**Protein abundance in undifferentiated human SH-SY5Y neuroblastoma cells (DMSO vehicle) (1 to 449 of 6288)**

SH-SY5Y is a human neuroblastoma cell line that is widely used as a model of neurons because it can be pushed toward a neuronal state. Here the cells were kept undifferentiated in expansion medium and given only the DMSO vehicle, as the control arm of a USP7 inhibitor experiment. Whole-cell extracts were analysed by label-free data-independent mass spectrometry.

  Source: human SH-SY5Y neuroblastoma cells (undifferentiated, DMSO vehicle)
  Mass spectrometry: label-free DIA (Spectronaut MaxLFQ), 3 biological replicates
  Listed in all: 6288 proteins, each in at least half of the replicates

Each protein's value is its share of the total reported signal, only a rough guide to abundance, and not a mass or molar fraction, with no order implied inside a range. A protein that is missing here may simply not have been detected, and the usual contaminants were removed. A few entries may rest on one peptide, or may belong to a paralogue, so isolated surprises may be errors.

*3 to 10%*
symbol	protein
ACTB	Actin, cytoplasmic 1
VIM	Vimentin

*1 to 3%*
symbol	description
EEF1A1	Elongation factor 1-alpha 1
H2AC4/H2AC25/H2AC6	Histone H2A type 1-B/E
HSP90AA1	Heat shock protein HSP 90-alpha
HSPA8	Heat shock cognate 71 kDa protein
PPIA	Peptidyl-prolyl cis-trans isomerase A
TUBA1B	Tubulin alpha-1B chain
TUBB4B	Tubulin beta-4B chain

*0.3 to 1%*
symbol	protein_name
ATP5F1A	ATP synthase F(1) complex subunit alpha, mitochondrial
CLTC	Clathrin heavy chain 1
EEF2	Elongation factor 2
EIF4A1	Eukaryotic initiation factor 4A-I
ENO1	Alpha-enolase
FLNA	Filamin-A
FSCN1	Fascin
GAPDH	Glyceraldehyde-3-phosphate dehydrogenase
H1-3	Histone H1.3
H2BC12/H2BC12L/H2BC4	Histone H2B type 1-K
H4C1	Histone H4
HNRNPA1	Heterogeneous nuclear ribonucleoprotein A1
HNRNPA2B1	Heterogeneous nuclear ribonucleoproteins A2/B1
HNRNPK	Heterogeneous nuclear ribonucleoprotein K
HNRNPM	Heterogeneous nuclear ribonucleoprotein M
HNRNPU	Heterogeneous nuclear ribonucleoprotein U
HSP90AB1	Heat shock protein HSP 90-beta
HSP90B1	Endoplasmin
HSPA5	Endoplasmic reticulum chaperone BiP
HSPD1	60 kDa heat shock protein, mitochondrial
LDHB	L-lactate dehydrogenase B chain
LMNA	Prelamin-A/C
MYH9	Myosin-9
NCL	Nucleolin
NME2	Nucleoside diphosphate kinase B
NPM1	Nucleophosmin
PKM	Pyruvate kinase PKM
PPIB	Peptidyl-prolyl cis-trans isomerase B
PRDX1	Peroxiredoxin-1
RAN	GTP-binding nuclear protein Ran
SFPQ	Splicing factor, proline- and glutamine-rich
SPTAN1	Spectrin alpha chain, non-erythrocytic 1
STMN1	Stathmin
TPI1	Triosephosphate isomerase
TPM1	Tropomyosin alpha-1 chain
YWHAE	14-3-3 protein epsilon
YWHAZ	14-3-3 protein zeta/delta

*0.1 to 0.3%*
gene	name
AHCY	Adenosylhomocysteinase
AHNAK	Neuroblast differentiation-associated protein AHNAK
ANP32A	Acidic leucine-rich nuclear phosphoprotein 32 family member A
ANXA2	Annexin A2
ANXA5	Annexin A5
ARHGDIA	Rho GDP-dissociation inhibitor 1
ATP5F1B	ATP synthase F(1) complex subunit beta, mitochondrial
BANF1	Barrier-to-autointegration factor
CALM1/CALM2/CALM3	Calmodulin-1
CALR	Calreticulin
CALU	Calumenin
CCT2	T-complex protein 1 subunit beta
CCT3	T-complex protein 1 subunit gamma
CCT5	T-complex protein 1 subunit epsilon
CCT8	T-complex protein 1 subunit theta
CFL1	Cofilin-1
CKB	Creatine kinase B-type
DDX39B	Spliceosome RNA helicase DDX39B
DDX3X	ATP-dependent RNA helicase DDX3X
DDX5	Probable ATP-dependent RNA helicase DDX5
DHX9	ATP-dependent RNA helicase A
DPYSL2	Isoform of Q16555, Dihydropyrimidinase-related protein 2
DPYSL3	Dihydropyrimidinase-related protein 3
DYNC1H1	Cytoplasmic dynein 1 heavy chain 1
EEF1G	Elongation factor 1-gamma
FASN	Fatty acid synthase
FLNB	Filamin-B
FUBP1	Far upstream element-binding protein 1
GANAB	Neutral alpha-glucosidase AB
GDI2	Rab GDP dissociation inhibitor beta
GOT2	Aspartate aminotransferase, mitochondrial
H1-5	Histone H1.5
HMGB2	High mobility group protein B2
HNRNPA3	Heterogeneous nuclear ribonucleoprotein A3
HNRNPC	Heterogeneous nuclear ribonucleoproteins C1/C2
HNRNPL	Heterogeneous nuclear ribonucleoprotein L
HNRNPR	Heterogeneous nuclear ribonucleoprotein R
HSPA4	Heat shock 70 kDa protein 4
HSPA9	Stress-70 protein, mitochondrial
HSPB1	Heat shock protein beta-1
HSPE1	10 kDa heat shock protein, mitochondrial
ILF3	Interleukin enhancer-binding factor 3
KHSRP	Far upstream element-binding protein 2
KPNB1	Importin subunit beta-1
LDHA	L-lactate dehydrogenase A chain
LMNB1	Lamin-B1
LRPPRC	Leucine-rich PPR motif-containing protein, mitochondrial
MAP1B	Microtubule-associated protein 1B
MATR3	Isoform of P43243, Matrin-3
MDH2	Malate dehydrogenase, mitochondrial
MYH10	Myosin-10
MYL12B/MYL12A	Myosin regulatory light chain 12B
NASP	Nuclear autoantigenic sperm protein
NES	Nestin
NONO	Non-POU domain-containing octamer-binding protein
NUDC	Nuclear migration protein nudC
NUMA1	Nuclear mitotic apparatus protein 1
P4HB	Protein disulfide-isomerase
PABPC1	Polyadenylate-binding protein 1
PAICS	Bifunctional phosphoribosylaminoimidazole carboxylase/phosphoribosylaminoimidazole succinocarboxamide synthetase
PARP1	Poly [ADP-ribose] polymerase 1
PCBP2	Poly(rC)-binding protein 2
PDIA3	Protein disulfide-isomerase A3
PDIA4	Protein disulfide-isomerase A4
PDIA6	Protein disulfide-isomerase A6
PFN1	Profilin-1
PGD	6-phosphogluconate dehydrogenase, decarboxylating
PGK1	Phosphoglycerate kinase 1
PHB1	Prohibitin 1
PLEC	Plectin
PRDX6	Peroxiredoxin-6
PRKCSH	Glucosidase 2 subunit beta
PRKDC	DNA-dependent protein kinase catalytic subunit
PSMA1	Proteasome subunit alpha type-1
PTBP1	Polypyrimidine tract-binding protein 1
RACK1	Small ribosomal subunit protein RACK1
RBMX	RNA-binding motif protein, X chromosome
RPL22	Large ribosomal subunit protein eL22
RPL6	Large ribosomal subunit protein eL6
RPLP0	Large ribosomal subunit protein uL10
RPLP2	Large ribosomal subunit protein P2
RPS18	Small ribosomal subunit protein uS13
RPS19	Small ribosomal subunit protein eS19
RPS20	Small ribosomal subunit protein uS10
RPS25	Small ribosomal subunit protein eS25
RPS3	Small ribosomal subunit protein uS3
RPS3A	Small ribosomal subunit protein eS1
RPS4X	Small ribosomal subunit protein eS4, X isoform
RPS9	Small ribosomal subunit protein uS4
RPSA	Small ribosomal subunit protein uS2
RUVBL2	RuvB-like 2
SERBP1	SERPINE1 mRNA-binding protein 1
SET	Protein SET
SF3B2	Splicing factor 3B subunit 2
SLC25A6	ADP/ATP translocase 3
SND1	Staphylococcal nuclease domain-containing protein 1
SNRNP200	U5 small nuclear ribonucleoprotein 200 kDa helicase
SPTBN1	Spectrin beta chain, non-erythrocytic 1
SSB	Lupus La protein
STIP1	Stress-induced-phosphoprotein 1
TAF15	TATA-binding protein-associated factor 2N
TAGLN2	Transgelin-2
TCP1	T-complex protein 1 subunit alpha
TLN1	Talin-1
TMSB4X	Thymosin beta-4
TPM3	Tropomyosin alpha-3 chain
TPM4	Tropomyosin alpha-4 chain
TRIM28	Transcription intermediary factor 1-beta
TUBB	Tubulin beta chain
TUFM	Elongation factor Tu, mitochondrial
UBE2N	Ubiquitin-conjugating enzyme E2 N
UCHL1	Ubiquitin carboxyl-terminal hydrolase isozyme L1
VCP	Transitional endoplasmic reticulum ATPase
XRCC5	X-ray repair cross-complementing protein 5
XRCC6	X-ray repair cross-complementing protein 6
YWHAB	14-3-3 protein beta/alpha
YWHAG	14-3-3 protein gamma
YWHAQ	14-3-3 protein theta

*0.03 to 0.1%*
gene	description
ACIN1	Apoptotic chromatin condensation inducer in the nucleus
ACLY	ATP-citrate synthase
ACTA2	Actin, aortic smooth muscle
ACTN1	Alpha-actinin-1
ACTN4	Alpha-actinin-4
ACTR3	Actin-related protein 3
ADH5	Alcohol dehydrogenase class-3
AHSA1	Activator of 90 kDa heat shock protein ATPase homolog 1
AK2	Adenylate kinase 2, mitochondrial
AKR1B1	Aldo-keto reductase family 1 member B1
ALDOA	Fructose-bisphosphate aldolase A
ALYREF	THO complex subunit 4
ANP32B	Acidic leucine-rich nuclear phosphoprotein 32 family member B
ANXA6	Annexin A6
APEX1	DNA repair nuclease/redox regulator APEX1
APMAP	Adipocyte plasma membrane-associated protein
ARCN1	Coatomer subunit delta
ARF1	ADP-ribosylation factor 1
ARF5	ADP-ribosylation factor 5
ARPC2	Actin-related protein 2/3 complex subunit 2
ATIC	Bifunctional purine biosynthesis protein ATIC
ATP1A1	Sodium/potassium-transporting ATPase subunit alpha-1
ATP2A2	Sarcoplasmic/endoplasmic reticulum calcium ATPase 2
ATP5PB	ATP synthase peripheral stalk subunit b, mitochondrial
BCAP31	B-cell receptor-associated protein 31
BCLAF1	Bcl-2-associated transcription factor 1
BUB3	Mitotic checkpoint protein BUB3
BZW1	eIF5-mimic protein 2
C3	Complement C3
CACYBP	Calcyclin-binding protein
CALD1	Caldesmon
CAND1	Cullin-associated NEDD8-dissociated protein 1
CANX	Calnexin
CAP1	Adenylyl cyclase-associated protein 1
CAPZB	F-actin-capping protein subunit beta
CCAR2	Cell cycle and apoptosis regulator protein 2
CCT4	T-complex protein 1 subunit delta
CCT6A	T-complex protein 1 subunit zeta
CCT7	T-complex protein 1 subunit eta
CDC37	Hsp90 co-chaperone Cdc37
CFL2	Cofilin-2
CHD4	Chromodomain-helicase-DNA-binding protein 4
CKAP4	Cytoskeleton-associated protein 4
CLIC1	Chloride intracellular channel protein 1
CNN3	Calponin-3
COPA	Coatomer subunit alpha
COX4I1	Cytochrome c oxidase subunit 4 isoform 1, mitochondrial
CSE1L	Exportin-2
CTNNA1	Catenin alpha-1
DARS1	Aspartate--tRNA ligase, cytoplasmic
DBN1	Drebrin
DDB1	DNA damage-binding protein 1
DDX17	Probable ATP-dependent RNA helicase DDX17
DDX21	Nucleolar RNA helicase 2
DHX15	ATP-dependent RNA helicase DHX15
DNAAF5	Dynein axonemal assembly factor 5
DUT	Deoxyuridine 5'-triphosphate nucleotidohydrolase, mitochondrial
EEF1B2	Elongation factor 1-beta
EEF1D	Elongation factor 1-delta
EFTUD2	116 kDa U5 small nuclear ribonucleoprotein component
EIF2S1	Eukaryotic translation initiation factor 2 subunit 1
EIF3A	Eukaryotic translation initiation factor 3 subunit A
EIF3B	Eukaryotic translation initiation factor 3 subunit B
EIF3CL/EIF3C	Eukaryotic translation initiation factor 3 subunit C-like protein
EIF3G	Eukaryotic translation initiation factor 3 subunit G
EIF3I	Eukaryotic translation initiation factor 3 subunit I
EIF4A3	Eukaryotic initiation factor 4A-III
EIF4B	Eukaryotic translation initiation factor 4B
EIF4G1	Eukaryotic translation initiation factor 4 gamma 1
EIF5A	Eukaryotic translation initiation factor 5A-1
EPRS1	Bifunctional glutamate/proline--tRNA ligase
ERH	Enhancer of rudimentary homolog
ERP29	Endoplasmic reticulum resident protein 29
FBL	rRNA 2'-O-methyltransferase fibrillarin
FEN1	Flap endonuclease 1
FH	Fumarate hydratase, mitochondrial
FKBP1A	Peptidyl-prolyl cis-trans isomerase FKBP1A
FKBP4	Peptidyl-prolyl cis-trans isomerase FKBP4
FUBP3	Far upstream element-binding protein 3
GARS1	Glycine--tRNA ligase
GART	Trifunctional purine biosynthetic protein adenosine-3
GCN1	Stalled ribosome sensor GCN1
GLO1	Lactoylglutathione lyase
GLUD1	Glutamate dehydrogenase 1, mitochondrial
GNAS	Guanine nucleotide-binding protein G(s) subunit alpha isoforms short
GNB1	Guanine nucleotide-binding protein G(I)/G(S)/G(T) subunit beta-1
GPI	Glucose-6-phosphate isomerase
GSN	Gelsolin
GSTO1	Glutathione S-transferase omega-1
GTF2I	General transcription factor II-I
H2AZ1/H2AZ2	Histone H2A.Z
H2BC17	Histone H2B type 1-O
HADHA	Trifunctional enzyme subunit alpha, mitochondrial
HARS1	Histidine--tRNA ligase, cytoplasmic
HDAC2	Histone deacetylase 2
HDGF	Hepatoma-derived growth factor
HDLBP	Vigilin
HMGB1	High mobility group protein B1
HNRNPA0	Heterogeneous nuclear ribonucleoprotein A0
HNRNPAB	Heterogeneous nuclear ribonucleoprotein A/B
HNRNPD	Heterogeneous nuclear ribonucleoprotein D0
HNRNPDL	Heterogeneous nuclear ribonucleoprotein D-like
HNRNPH1	Heterogeneous nuclear ribonucleoprotein H
HNRNPH3	Heterogeneous nuclear ribonucleoprotein H3
HSPA1A/HSPA1B	Heat shock 70 kDa protein 1A
HSPH1	Heat shock protein 105 kDa
HYOU1	Hypoxia up-regulated protein 1
IARS1	Isoleucine--tRNA ligase, cytoplasmic
IARS2	Isoleucine--tRNA ligase, mitochondrial
IDH2	Isocitrate dehydrogenase [NADP], mitochondrial
ILF2	Interleukin enhancer-binding factor 2
IMMT	Isoform of Q16891, MICOS complex subunit MIC60
IMPDH2	Inosine-5'-monophosphate dehydrogenase 2
IPO5	Importin-5
IQGAP1	Ras GTPase-activating-like protein IQGAP1
ISOC1	Isochorismatase domain-containing protein 1
JPT1	Jupiter microtubule associated homolog 1
KARS1	Lysine--tRNA ligase
KHDRBS1	KH domain-containing, RNA-binding, signal transduction-associated protein 1
KIF5B	Kinesin-1 heavy chain
KPNA2	Importin subunit alpha-1
KTN1	Kinectin
LARS1	Leucine--tRNA ligase, cytoplasmic
LGALS1	Galectin-1
LMNB2	Lamin-B2
LRRC59	Leucine-rich repeat-containing protein 59
LYN	Tyrosine-protein kinase Lyn
MACROH2A1	Core histone macro-H2A.1
MACROH2A2	Core histone macro-H2A.2
MAGOHB	Protein mago nashi homolog 2
MAP4	Isoform of P27816, Microtubule-associated protein
MARCKS	Myristoylated alanine-rich C-kinase substrate
MARCKSL1	MARCKS-related protein
MAT2A	S-adenosylmethionine synthase isoform type-2
MCM2	DNA replication licensing factor MCM2
MCM3	DNA replication licensing factor MCM3
MCM4	DNA replication licensing factor MCM4
MCM5	DNA replication licensing factor MCM5
MCM6	DNA replication licensing factor MCM6
MCM7	DNA replication licensing factor MCM7
MDH1	Malate dehydrogenase, cytoplasmic
MRPL12	Large ribosomal subunit protein bL12m
MSH2	DNA mismatch repair protein Msh2
MSH6	DNA mismatch repair protein Msh6
MTHFD1	C-1-tetrahydrofolate synthase, cytoplasmic
MYL6	Myosin light polypeptide 6
NACA	Nascent polypeptide-associated complex subunit alpha, muscle-specific form
NAP1L4	Nucleosome assembly protein 1-like 4
NCAM1	Neural cell adhesion molecule 1
NOP56	Nucleolar protein 56
NPEPPS	Puromycin-sensitive aminopeptidase
NSF	Vesicle-fusing ATPase
NSFL1C	NSFL1 cofactor p47
OLA1	Obg-like ATPase 1
PA2G4	Proliferation-associated protein 2G4
PARK7	Parkinson disease protein 7
PCNA	Proliferating cell nuclear antigen
PDAP1	28 kDa heat- and acid-stable phosphoprotein
PFAS	Phosphoribosylformylglycinamidine synthase
PFN2	Profilin-2
PGAM1	Phosphoglycerate mutase 1
PHB2	Prohibitin-2
PHGDH	D-3-phosphoglycerate dehydrogenase
PIR	Pirin
PPA1	Inorganic pyrophosphatase
PPP1CA	Serine/threonine-protein phosphatase PP1-alpha catalytic subunit
PPP2R1A	Serine/threonine-protein phosphatase 2A 65 kDa regulatory subunit A alpha isoform
PRDX2	Peroxiredoxin-2
PRDX3	Thioredoxin-dependent peroxide reductase, mitochondrial
PRDX5	Peroxiredoxin-5, mitochondrial
PRMT1	Protein arginine N-methyltransferase 1
PRMT5	Protein arginine N-methyltransferase 5
PRPF19	Pre-mRNA-processing factor 19
PRPF8	Pre-mRNA-processing-splicing factor 8
PSMA7	Proteasome subunit alpha type-7
PSMC1	26S proteasome regulatory subunit 4
PSMC2	26S proteasome regulatory subunit 7
PSMC3	26S proteasome regulatory subunit 6A
PSMC5	26S proteasome regulatory subunit 8
PSMD13	26S proteasome non-ATPase regulatory subunit 13
PSMD2	26S proteasome non-ATPase regulatory subunit 2
PSMD3	26S proteasome non-ATPase regulatory subunit 3
PSME1	Proteasome activator complex subunit 1
PTMA	Prothymosin alpha
PTMS	Parathymosin
PUF60	Poly(U)-binding-splicing factor PUF60
RAB11B	Ras-related protein Rab-11B
RAB5C	Ras-related protein Rab-5C
RAB7A	Ras-related protein Rab-7a
RALY	RNA-binding protein Raly
RANBP1	Ran-specific GTPase-activating protein
RARS1	Arginine--tRNA ligase, cytoplasmic
RBBP4	Histone-binding protein RBBP4
RBBP7	Histone-binding protein RBBP7
RBM14	RNA-binding protein 14
RBM8A	RNA-binding protein 8A
RCC2	Protein RCC2
RDX	Radixin
RELA	Isoform of Q04206, RELA protein
RPA1	Replication protein A 70 kDa DNA-binding subunit
RPL10A	Large ribosomal subunit protein uL1
RPL11	Large ribosomal subunit protein uL5
RPL12	Large ribosomal subunit protein uL11
RPL13	Large ribosomal subunit protein eL13
RPL17	Large ribosomal subunit protein uL22
RPL23	Large ribosomal subunit protein uL14
RPL27A	Large ribosomal subunit protein uL15
RPL3	Large ribosomal subunit protein uL3
RPL30	Large ribosomal subunit protein eL30
RPL38	Large ribosomal subunit protein eL38
RPL4	Large ribosomal subunit protein uL4
RPL5	Large ribosomal subunit protein uL18
RPL7A	Large ribosomal subunit protein eL8
RPL8	Large ribosomal subunit protein uL2
RPN1	Dolichyl-diphosphooligosaccharide--protein glycosyltransferase subunit 1
RPS10-NUDT3	RPS10-NUDT3 readthrough, RPS10-NUDT3 readthrough
RPS11	Small ribosomal subunit protein uS17
RPS14	Small ribosomal subunit protein uS11
RPS16	Small ribosomal subunit protein uS9
RPS2	Small ribosomal subunit protein uS5
RPS21	Small ribosomal subunit protein eS21
RPS27	Small ribosomal subunit protein eS27
RPS28	Small ribosomal subunit protein eS28
RPS6	Small ribosomal subunit protein eS6
RTCB	RNA-splicing ligase RtcB homolog
RTL1	Retrotransposon-like protein 1
RTN4	Reticulon-4
RUVBL1	RuvB-like 1
SEPTIN11	Septin-11
SEPTIN7	Septin-7
SEPTIN9	Septin-9
SERPINH1	Serpin H1
SF3B1	Splicing factor 3B subunit 1
SF3B3	Splicing factor 3B subunit 3
SLC25A13	Electrogenic aspartate/glutamate antiporter SLC25A13, mitochondrial
SMARCA1	SWI/SNF-related matrix-associated actin-dependent regulator of chromatin subfamily A member 1
SMARCA4	SWI/SNF-related matrix-associated actin-dependent regulator of chromatin subfamily A member 4
SMARCA5	SWI/SNF-related matrix-associated actin-dependent regulator of chromatin subfamily A member 5
SMARCC1	SWI/SNF complex subunit SMARCC1
SMC1A	Structural maintenance of chromosomes protein 1A
SMC3	Structural maintenance of chromosomes protein 3
SMC4	Structural maintenance of chromosomes protein 4
SNRPD2	Small nuclear ribonucleoprotein Sm D2
SNRPD3	Small nuclear ribonucleoprotein Sm D3
SNRPE	Small nuclear ribonucleoprotein E
SRI	Sorcin
SRP9	Signal recognition particle 9 kDa protein
SRRT	Serrate RNA effector molecule homolog
SRSF1	Serine/arginine-rich splicing factor 1
SRSF2	Serine/arginine-rich splicing factor 2
SRSF3	Serine/arginine-rich splicing factor 3
SRSF6	Serine/arginine-rich splicing factor 6
SRSF7	Serine/arginine-rich splicing factor 7
SSBP1	Single-stranded DNA-binding protein, mitochondrial
SSRP1	FACT complex subunit SSRP1
SUB1	Activated RNA polymerase II transcriptional coactivator p15
SUPT16H	FACT complex subunit SPT16
SYNCRIP	Heterogeneous nuclear ribonucleoprotein Q
SYNE2	Nesprin-2
TAGLN3	Transgelin-3
TALDO1	Transaldolase
TBCA	Tubulin-specific chaperone A
TCOF1	Treacle protein
THRAP3	Thyroid hormone receptor-associated protein 3
TKT	Transketolase
TMPO	Isoform of P42166, Lamina-associated polypeptide 2, isoforms beta/gamma
TMSB10	Thymosin beta-10
TPR	Nucleoprotein TPR
TPT1	Translationally-controlled tumor protein
TUBB2A	Tubulin beta-2A chain
TUBB3	Tubulin beta-3 chain
TXN	Thioredoxin
U2AF2	Splicing factor U2AF 65 kDa subunit
UBA1	Ubiquitin-like modifier-activating enzyme 1
UBA2	SUMO-activating enzyme subunit 2
UBE2V1	Ubiquitin-conjugating enzyme E2 variant 1
USP14	Ubiquitin carboxyl-terminal hydrolase 14
USP5	Ubiquitin carboxyl-terminal hydrolase 5
VARS1	Valine--tRNA ligase
VCL	Vinculin
VDAC1	Non-selective voltage-gated ion channel VDAC1
VDAC2	Non-selective voltage-gated ion channel VDAC2
WDR1	WD repeat-containing protein 1
XPO1	Exportin-1
YBX1	Y-box-binding protein 1

Cytoskeletal proteins such as actin, vimentin and tubulins head the list, together with chaperones, histones and glycolytic enzymes, as expected for a proliferating cultured line. Neuronal features of the line are visible in the abundance of the neuronal deubiquitinase UCHL1.